**Proteome of laser-microdissected human kidney tubulointerstitium from formalin-fixed tissue (1 to 453 of 6798)**

Tubulointerstitial regions, with glomeruli excluded, were cut by laser capture microdissection from formalin-fixed, paraffin-embedded kidney removed at nephrectomy for a kidney tumour. Only areas without sclerosed glomeruli or interstitial fibrosis were taken. The donors were young (under 40) and older (over 70) adults, and both age groups are combined here. The tubulointerstitium consists mainly of proximal and distal tubule epithelium with its surrounding interstitium, basement membranes and capillaries.

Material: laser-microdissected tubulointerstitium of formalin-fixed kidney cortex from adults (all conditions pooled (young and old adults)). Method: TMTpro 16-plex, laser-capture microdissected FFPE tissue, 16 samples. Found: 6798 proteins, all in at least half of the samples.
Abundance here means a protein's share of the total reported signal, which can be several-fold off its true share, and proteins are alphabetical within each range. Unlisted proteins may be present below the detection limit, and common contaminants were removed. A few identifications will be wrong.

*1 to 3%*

* ALB

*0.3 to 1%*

* ACTG1
* ACTN4
* AHNAK
* ALDH2
* ALDH6A1
* ATP5F1A
* ATP5F1B
* C3
* COL6A3
* ENO1
* FLNA
* GATM
* HBB
* HSPD1
* HSPG2
* LRP2
* MYH9
* PKM
* SPTAN1
* SPTBN1

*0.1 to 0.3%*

* A2M
* ABAT
* ACAA2
* ACAT1
* ACO1
* ACO2
* ACSF2
* ACSL1
* ACSM2A
* ACTA2/ACTG2
* ACY1
* ADH1B
* AGRN
* AKR1A1
* ALDH1A1
* ALDH1L1
* ALDH4A1
* ALDH7A1
* ALDH9A1
* ALDOB
* ANPEP
* ANXA2/ANXA2P2
* ANXA5
* APOA1
* APOB
* ASS1
* ATP1A1
* ATP6V1A
* BHMT
* C4B
* CALM3/CALM2/CALM1
* CLIC4
* CLTC
* CNDP2
* COL12A1
* COL14A1
* COL18A1
* COL4A2
* COL6A1
* COL6A2
* CRYZ
* CUBN
* DMGDH
* DYNC1H1
* ECH1
* ECHS1
* EEF1A1/EEF1A1P5
* EEF2
* EHHADH
* FBN1
* FBP1
* FGA
* FGB
* FGG
* FH
* FLNB
* FN1
* GAPDH
* GLUD1
* GPD1
* GSTA1
* GSTP1
* H2BC4/H2BC12/H2BC12L
* H4C1
* HADHA
* HADHB
* HBA1
* HIBCH
* HSP90AA1
* HSP90B1
* HSPA1A/HSPA1B
* HSPA5
* HSPA8
* HSPA9
* IDH1
* IDH2
* IGHG1
* IQGAP1
* KRT18
* KRT8
* LAMA5
* LAMC1
* LDHB
* LMNA
* LRPPRC
* MDH2
* MME
* MSN
* MTHFD1
* MYH10
* MYH11
* NDUFS1
* NNT
* OGDH
* PBLD
* PC
* PCCA
* PCCB
* PCK2
* PDHB
* PDIA3
* PDZK1/PDZK1P1
* PEBP1
* PGK1
* PLEC
* PPIA
* PRDX1
* PRDX6
* PRKDC
* RPS27A/UBC/UBB
* SDHA
* SELENBP1
* SERPINA1
* SHMT1
* SUCLG2
* SYNE2
* TAGLN
* TF
* TKFC
* TLN1
* TPI1
* TUBA1B
* TUBB4B
* TUFM
* UBA1
* UGT2B7
* VCL
* VCP
* VIM
* YWHAE

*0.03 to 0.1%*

* AARS1
* ACAA1
* ACADM
* ACADS
* ACADSB
* ACADVL
* ACLY
* ACOT1
* ACSM2B
* ACSM3
* ACTN1
* ACTR3
* ADH5
* AFG3L2
* AGMAT
* AHCY
* AIFM1
* AK2
* AK3
* AK4
* AKAP12
* AKR7A3
* ALDH1B1
* ALDH5A1
* ALDOA
* AMBP
* ANK2
* ANK3
* ANXA4
* ANXA6
* AOC1
* AOX1
* AP1B1
* APEH
* ATP1B1
* ATP2A2
* ATP5PD
* ATP5PO
* ATP6V0A1
* ATP6V1B2
* BBOX1
* BCAM
* BGN
* BHMT2
* BPHL
* C11orf54
* C1QBP
* C5
* C9
* CA2
* CALB1
* CALD1
* CALR
* CAND1
* CANX
* CAP1
* CAPN1
* CAT
* CBR1
* CCT2
* CCT3
* CCT4
* CCT5
* CCT8
* CDH16
* CFB
* CFH
* CFL1
* CGNL1
* CHDH
* CKB
* CLIC1
* CMBL
* COL1A1
* COL1A2
* COL4A1
* COPA
* CP
* CPT2
* CRYAB
* CRYL1
* CRYM
* CS
* CTNNA1
* CTSD
* CYB5R3
* DAB2
* DBT
* DCTN1
* DCXR
* DDAH1
* DDC
* DECR1
* DHX9
* DLAT
* DLD
* DLST
* DNM2
* DPEP1
* DPP4
* DPYS
* DPYSL2
* DSP
* ECI2
* EEA1
* EHD1
* EIF3A
* EMILIN1
* ENPEP
* EPB41L3
* EPHX2
* EPRS1
* EPS8L2
* ETFA
* ETFB
* EZR
* F2
* FABP1
* FREM2
* FTCD
* GANAB
* GATD3
* GC
* GCN1
* GDI2
* GGH
* GK/GK3
* GLDC
* GLS
* GLYAT
* GOLGB1
* GOT1
* GOT2
* GPI
* GPX3
* GRHPR
* GSN
* GSTK1
* GSTM3
* GSTO1
* H1-4
* HADH
* HDGF
* HGD
* HIBADH
* HK1
* HMGCL
* HNRNPA2B1
* HNRNPK
* HNRNPM
* HNRNPR
* HNRNPU
* HNRNPUL2
* HP
* HPD
* HPX
* HSD17B10
* HSD17B4
* HSDL2
* HSP90AB1
* HSPA4
* HSPB1
* HSPE1
* HUWE1
* HYOU1
* IGHA1
* IGHG2
* ILF3
* IMMT
* IQGAP2
* ITGB1
* ITIH4
* IVD
* JUP
* KHK
* KRT19
* KTN1
* LAMB1
* LAMB2
* LAP3
* LDHA
* LETM1
* LMNB2
* LONP1
* LTA4H
* LUM
* MACF1
* MAOB
* MAP4
* MCCC1
* MCCC2
* MDH1
* MGAM
* MMUT
* MPST
* MVP
* MYH14
* MYL12B/MYL12A
* MYL6
* MYLK
* MYO1C
* MYO6
* MYO7B
* NAPRT
* NARS1
* NCL
* NDUFS2
* NDUFS3
* NDUFV1
* NES
* NHERF1
* NID1
* NID2
* NIT2
* NPEPPS
* NPM1
* NQO2
* NUMA1
* OGDHL
* ORM1
* OXCT1
* P0DOX7, Immunoglobulin kappa light chain
* P4HB
* PAH
* PARK7
* PCK1
* PDCD6IP
* PDHA1
* PDIA4
* PDIA6
* PEPD
* PFKL
* PFN1
* PGAM1
* PGD
* PGM1
* PHB1
* PHB2
* PHGDH
* PKLR
* PLG
* PLS3
* PNP
* PPA1
* PRDX2
* PRDX3
* PRDX5
* PRPF8
* PTGR1
* PYGB
* RBP4
* RIDA
* RPS3
* RRBP1
* SARDH
* SCP2
* SERPINC1
* SFPQ
* SHMT2
* SLC12A1
* SLC25A13
* SLC25A3
* SLC25A5
* SLC27A2
* SLC3A2
* SLC4A4
* SND1
* SNRNP200
* SOD2
* SORD
* SPTBN2
* SUCLA2
* SUCLG1
* TAGLN2
* TALDO1
* TCP1
* TGFBI
* TINAG
* TINAGL1
* TKT
* TLN2
* TNC
* TNS1
* TNXB
* TPM1
* TPR
* TRAP1
* TST
* TXN
* UGDH
* UGP2
* UQCRC1
* UQCRC2
* UTRN
* VDAC1
* VDAC2
* VIL1
* VWA8
* WDR1
* XRCC5
* XRCC6
* YWHAZ

Proximal tubule proteins rank high, including the endocytic receptors megalin (LRP2) and cubilin (CUBN), GATM, ALDOB, BHMT, PCK2 and ACSM2A, alongside many mitochondrial enzymes of this energy-demanding epithelium. Basement membrane and matrix proteins such as perlecan (HSPG2), collagen VI and fibrillin-1 represent the tubular basement membranes and interstitium. Albumin, haemoglobin, complement C3 and transferrin are largely plasma and blood retained in the tissue and in the tubular lumen, not proteins the tubules make.